== Ddx31 (ATP-dependent DNA helicase DDX31), Mus musculus [Q6NZQ2] ==

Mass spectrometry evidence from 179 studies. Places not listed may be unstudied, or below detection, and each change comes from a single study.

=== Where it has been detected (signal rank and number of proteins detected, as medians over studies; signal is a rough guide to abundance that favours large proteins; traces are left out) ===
- ML-1 cells; #1500 of 7000 (1 study)
- LLC cells; #1500 of 5500 (1 study)
- Th17 cells; #1700 of 6000 (1 study)
- spermatocytes; #2000 of 7000 (1 study)
- activated B cells; #2200 of 7800 (2 studies, 2000 to 2400)
- E0771 cells; #1900 of 6000 (1 study)
- spermatogonia; #2000 of 5900 (2 studies, 1800 to 2200)
- lymph node T cells; #2300 of 7000 (1 study)
- MIN6 cells; #2600 of 8300 (1 study)
- LM3 cells; #2200 of 5800 (1 study)
- BMA3.1A7 cells; #2100 of 5500 (1 study)
- B cells; #2300 of 6800 (2 studies, 1400 to 3200)
- BV-2 cells; #2300 of 6200 (3 studies, 1800 to 2900)
- T cells; #2400 of 6800 (2 studies, 2000 to 2800)
- cytotoxic T cells; #2400 of 6600 (5 studies, 2100 to 2900)
- naive CD8+ T cells; #2000 of 4700 (2 studies, 1700 to 2300)
- blood progenitor cells; #2700 of 8300 (1 study)
- Ba/F3 cells; #2200 of 5300 (2 studies, 1700 to 2600)
- naive CD4+ T cells; #1900 of 4200 (2 studies, 1700 to 2100)
- activated CD4+ T cells; #2000 of 4600 (2 studies, 1600 to 2400)
- B16-F10 cells; #2700 of 7400 (1 study)
- Pfa1 cells; #2000 of 4100 (1 study)
- mIMCD-3 cells; #2200 of 4700 (1 study)
- CD8+ T cells; #2600 of 6700 (11 studies, middle half 2400 to 2900)
- retinal progenitor cells; #2200 of 4700 (1 study)
- J774A.1 cells; #2500 of 5900 (1 study)
- immortalized bone marrow-derived macrophages; #2300 of 5100 (3 studies, 2000 to 2700)
- IMG microglial cells; #2900 of 7700 (2 studies, 2800 to 2900)
- spleen B cells; #2500 of 5900 (2 studies)
- microglia; #2700 of 6600 (4 studies, 1100 to 4300)
- immortalized macrophages; #2400 of 4900 (1 study)
- muscle satellite cells; #1800 of 2700 (1 study)
- Neuro-2a cells; #3100 of 7200 (2 studies, 2500 to 3700)
- embryo; #2700 of 5700 (1 study)
- N9 microglia; #3000 of 6300 (1 study)
- head; #2900 of 5800 (1 study)
- embryonic stem cells; #2900 of 5900 (14 studies, middle half 2600 to 3100)
- embryo head; #3300 of 7400 (1 study)
- bone marrow pro/pre-B cells; #2500 of 4200 (1 study)
- CGR8 cells; #3000 of 6000 (1 study)
- peritoneal macrophages; #3200 of 6800 (1 study)
- pre-B cells; #2200 of 3100 (1 study)
- bone marrow-derived macrophages; #3300 of 7100 (4 studies, 2300 to 4200)
- pluripotent stem cells; #3300 of 7000 (1 study)
- colon epithelium (Mus musculus with Citrobacter rodentium); #3100 of 6300 (1 study)
- colon epithelial cells; #3100 of 6200 (2 studies, 2000 to 4300)
- gastruloids; #3000 of 5500 (1 study)
- pancreatic islets; #3700 of 8400 (3 studies, 2900 to 3900)
- Th2 cells; #3400 of 7200 (2 studies, 3000 to 3800)
- C2C12 cells; #3500 of 7200 (1 study)
- hepatoma cells; #3800 of 8600 (1 study)
- embryonic fibroblasts; #3300 of 6600 (14 studies, middle half 2900 to 4200)
- anterior presomitic mesoderm; #3600 of 7500 (1 study)
- CD4+ T cells; #3500 of 7100 (5 studies, 2500 to 4300)
- macrophages; #3100 of 5500 (2 studies, 2900 to 3300)
- lung adenocarcinoma cells; #3200 of 5500 (1 study)
- NIH-3T3 cells; #3400 of 6200 (4 studies, 3300 to 3700)
- primary myoblasts; #3100 of 5000 (2 studies, 2500 to 3700)
- preCFU-E bone marrow progenitors; #2900 of 4400 (1 study)
- marginal zone B cells; #3100 of 4900 (1 study)
- splenic marginal zone B cells; #3100 of 4900 (1 study)
- testis; #3900 of 7800 (2 studies, 3100 to 4700)
- Hoxb8 progenitor cells; #3100 of 4800 (1 study)
- hepatocytes; #3900 of 7700 (2 studies, 2800 to 5000)
- fibroblasts; #3600 of 6400 (2 studies, 2400 to 4900)
- somites; #4000 of 7500 (1 study)
- hematopoietic progenitor cells; #3700 of 6600 (1 study)
- colon; #3800 of 7000 (2 studies, 2600 to 5100)
- muscle stem cells; #3800 of 6900 (1 study)
- MutuDC cells; #3700 of 6400 (1 study)
- spinal cord macrophages; #4300 of 8400 (1 study)
- MH22a cells; #3700 of 6300 (1 study)
- pancreatic cancer organoids; #3400 of 5100 (1 study)
- cultured microglia; #4000 of 7000 (1 study)
- posterior presomitic mesoderm; #4100 of 7400 (1 study)
- RAW264.7 cells; #3500 of 5300 (3 studies, 2800 to 4000)
- small cell lung cancer cells; #3700 of 5700 (1 study)
- MEF cells; #3600 of 5100 (1 study)
- thymus; #4500 of 7900 (2 studies, 4000 to 5100)
- round spermatids; #4300 of 7000 (1 study)
- NSC-34 cells; #4100 of 6300 (1 study)
- liver; #4000 of 6100 (6 studies, 1800 to 6900)
- spleen; #4800 of 8300 (5 studies, 3400 to 5800)
- blood myeloid cells; #4100 of 6000 (1 study)
- γδT17 cells; #4100 of 6100 (1 study)
- Hepa 1-6 cells; #4700 of 7800 (1 study)
- spinal cord stem cell cultures; #4800 of 7700 (1 study)
- primary neurons; #5500 of 9200 (1 study)
- forebrain; #5000 of 7600 (1 study)
- pancreas; #5000 of 7400 (2 studies, 4600 to 5400)
- glomeruli; #5800 of 9700 (1 study)
- kidney; #5900 of 8700 (2 studies, 4400 to 7300)

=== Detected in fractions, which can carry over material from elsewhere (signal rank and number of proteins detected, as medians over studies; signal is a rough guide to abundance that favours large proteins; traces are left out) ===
- embryonic stem cells, chromatin; #770 of 4200 (3 studies, 420 to 1400)
- leptotene/zygotene spermatocytes, chromatin; #490 of 1700 (1 study)
- C2C12 cells, nucleus; #1000 of 5800 (1 study)
- pluripotent stem cells, chromatin; #1000 of 5600 (1 study)
- embryonic stem cells, nucleus; #1500 of 6700 (1 study)

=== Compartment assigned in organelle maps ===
- nuclear pore complex/nuclear; primary neurons
- nucleus; liver

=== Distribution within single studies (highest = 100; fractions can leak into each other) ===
- BV-2 cells 100, microglia 91, cultured microglia 22
- fractions of neural stem cells: nucleus 100, whole 50, cytosol 37

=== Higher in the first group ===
- 8-cell embryo vs 4-cell embryo, in mouse oocytes and preimplantation embryos: 3.8-fold (n=3)
- LPS + IL-4 stimulation vs naive, in primary B cells from mouse lymph nodes, activated in culture: 1.8-fold (n=3)
- activated vs naive, in primary B cells from mouse lymph nodes: 1.8-fold (n=3)
- TLR9 ligand added vs none, in wild-type B cells stimulated with anti-IgM and anti-CD40, in splenic CD23+ B cells from mice, purified and stimulated in vitro: 1.4-fold (n=4)
- TLR9 ligand added vs none, in Rock1 knockout B cells stimulated with anti-IgM and anti-CD40, in splenic CD23+ B cells from mice, purified and stimulated in vitro: 1.4-fold (n=4)
- anti-IgM + anti-CD40 (40 h) vs naive, in B cells purified from lymph nodes of adult C57BL/6 mice: 1.6-fold (n=3)
- anti-IgM + anti-CD40 + IL-4 (40 h) vs naive, in B cells purified from lymph nodes of adult C57BL/6 mice: 1.6-fold (n=3)
- wild-type C. rodentium-attached cells (6 dpi) vs uninfected, in EpCAM+ colonic epithelial cells sorted from distal colon of C57BL/6 mice: 1.4-fold (n=3)
- CRM12 C. rodentium-attached cells (6 dpi) vs uninfected, in EpCAM+ colonic epithelial cells sorted from distal colon of C57BL/6 mice: 1.5-fold (n=3)
- CYLD-deficient vs wild-type, day 4 of reprogramming, in mouse embryonic fibroblasts and early iPSC colonies during reprogramming with Yamanaka factors: 1.5-fold (n=3)
- day 3 vs day 0 of reprogramming, wild-type, in mouse embryonic fibroblasts and early iPSC colonies during reprogramming with Yamanaka factors: 1.8-fold (n=3)
- day 3 vs day 0 of reprogramming, CYLD-deficient, in mouse embryonic fibroblasts and early iPSC colonies during reprogramming with Yamanaka factors: 2.1-fold (n=3)
- Clpp knockout vs control, both with non-targeting siRNA, in immortalized mouse embryonic fibroblasts: 1.5-fold (n=3)
- CMTR1 conditional knockout (Emx1-Cre) vs wild type, in hippocampus of 10-week-old male mice: 1.3-fold (n=4)
- LPS (24 h) vs untreated, in MARCKS knockout cells, in immortalized mouse macrophages with CRISPR MARCKS knockout: 1.8-fold (n=3)
- wild-type Citrobacter rodentium infection vs uninfected, in intestinal epithelial cells isolated from the colon of mice: 2-fold (n=2)
- liver-specific Lonp1 knockout vs wild type, in liver of mice: 1.7-fold (n=3)
- APP NL-G-F knock-in vs wild type, 6 months old, in CD11b-positive microglia isolated from cerebrum of mice: 2.9-fold (n=3)
- APP NL-G-F knock-in vs wild type, 12 months old, in CD11b-positive microglia isolated from cerebrum of mice: 4-fold (n=3)
- round spermatids vs late diplotene spermatocytes, in sorted male germ cells from mouse testis: 2-fold (n=3)

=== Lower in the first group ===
- Compound 27 Elovl1 inhibitor (5 days) vs vehicle, in cytoplasmic fraction of bone marrow cells from INR leukemic mice co-cultured with bone marrow endothelial cells: 1.5-fold (n=3)
- C. rodentium-attached vs non-attached cells, wild-type infection at 6 dpi, in EpCAM+ colonic epithelial cells sorted from distal colon of C57BL/6 mice: 1.8-fold (n=3)
- C. rodentium-attached vs non-attached cells, CRM12 infection at 6 dpi, in EpCAM+ colonic epithelial cells sorted from distal colon of C57BL/6 mice: 1.4-fold (n=3)
- Usp30 knockout vs wild type, IL-2 maintained, in in vitro activated cytotoxic T lymphocytes from mouse, maintained in IL-2: 1.5-fold (n=4)
- Usp30 knockout vs wild type, both restimulated with anti-CD3 for 4.5 h, in in vitro activated cytotoxic T lymphocytes from mouse, maintained in IL-2: 1.5-fold (n=4)
- Usp30 knockout vs wild type, both restimulated with anti-CD3 for 4.5 h plus cycloheximide, in in vitro activated cytotoxic T lymphocytes from mouse, maintained in IL-2: 1.6-fold (n=4)
- oxaliplatin (25 uM, 48 h) vs vehicle, in cultured dorsal root ganglion explants of adult wild-type mice: 1.7-fold (n=4)
- day 4 neutrophils vs day 0 progenitors, control cells, in neutrophils differentiated from mouse Hoxb8 cells for 4 days vs mouse Hoxb8 cell-derived progenitors, before differentiation: 1.5-fold (n=3)
- Pam3CSK4 priming then transfected lipid IVa vs untreated, in immortalized bone-marrow-derived macrophages from mice: 5.8-fold (n=3)
- differentiated enterocyte-like state (Wnt inhibition with IWP-2) vs crypt-like state (Wnt stimulation with CHIR99021), in mini-gut organoids grown from mouse Lgr5+ intestinal stem cells in Matrigel: 2.1-fold (n=3)
- differentiated (Wnt inhibition, IWP-2) vs crypt-like (Wnt stimulation, CHIR99021), in mini-gut organoids grown in Matrigel from mouse Lgr5+ intestinal stem cells: 2-fold (n=3)
- 450 mOsm/l medium vs 350 mOsm/l control, both at 37 °C, in quiescent primary lung fibroblasts from mice, grown to confluence in culture: 1.4-fold (n=2)
- Neisseria OMVs (50 µg/mL, 24 h) vs PBS, in mouse macrophages in culture: 1.6-fold (n=3)
- poly(I:C) (10 µg/ml, 24 h) vs untrained, in macrophages differentiated in culture from mouse Hoxb8 progenitors with M-CSF: 1.9-fold (n=4)
- IgE and IL-4 vs untreated, in cultured primary mouse mast cells: 1.8-fold (n=4)
- tirapazamine-resistant subline (kept in 5 µM tirapazamine) vs parental line, in mouse MH22a hepatoma cells: 1.8-fold (n=3)
- E17 vs E15.5, in polysome fraction from neocortex of CD-1 mice: 1.6-fold (n=3)
- beta-cell Vps41 knockout vs floxed control, in pancreatic islets of female mice: 4-fold (n=3)
- early diplotene vs late pachytene spermatocytes, in sorted male germ cells from mouse testis: 1.9-fold (n=3)

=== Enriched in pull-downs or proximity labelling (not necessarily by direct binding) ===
- FUS pull-down vs control pull-down, in affinity pull-downs from cultured mouse cells: 9-fold (n=4)

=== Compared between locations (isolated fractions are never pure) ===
- nucleus vs whole cell input, in mouse neural stem cells: 2-fold higher (n=4)
- nucleus vs cytosol, in mouse neural stem cells: 2.6-fold higher (n=4)
- pDC vs cDC2, in Mus musculus: 1.7-fold lower (n=4)